Title: E1BTB7 (C1q domain-containing protein) in Gallus gallus

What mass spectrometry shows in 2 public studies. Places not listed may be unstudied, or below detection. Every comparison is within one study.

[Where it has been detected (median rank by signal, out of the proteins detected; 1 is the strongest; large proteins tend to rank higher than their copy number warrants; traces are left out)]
* bursa of Fabricius (Gallus gallus with Reticuloendotheliosis virus) [rank 3700 of 5600 (1 study)]

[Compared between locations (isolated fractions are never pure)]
* Gallus gallus embryo cells | migrasomes (collagen) vs cell body | 2-fold higher (n=3)
* Gallus gallus embryo cells | migrasomes (trypsin) vs cell body | 2.2-fold higher (n=2)